== TOMM34 (Translocase of outer mitochondrial membrane 34) in Bos taurus ==

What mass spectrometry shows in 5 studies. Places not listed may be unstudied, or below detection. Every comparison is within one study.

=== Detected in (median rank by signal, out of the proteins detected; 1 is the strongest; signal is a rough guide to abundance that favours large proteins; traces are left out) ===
sperm — #500 of 1700 (3 studies, 480 to 700)
8-12 cell embryo — #930 of 1600 (1 study)
4-6 cell embryo — #1000 of 1600 (1 study)
testis — #2000 of 4400 (1 study)